## LDBPK_270550 (Uncharacterized protein) in Leishmania donovani

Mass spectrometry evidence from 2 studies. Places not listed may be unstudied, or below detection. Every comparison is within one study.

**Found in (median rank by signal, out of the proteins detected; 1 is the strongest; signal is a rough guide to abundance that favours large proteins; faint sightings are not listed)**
* cultured cells [no. 1400 of 5800 (2 studies, 1200 to 1700)]
* axenic amastigotes [no. 1700 of 2500 (1 study)]

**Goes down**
* Leishmania donovani ornithine decarboxylase deletion (del-odc) promastigotes; 48 h putrescine starvation vs putrescine-supplemented 0 h: 1.4-fold (n=3)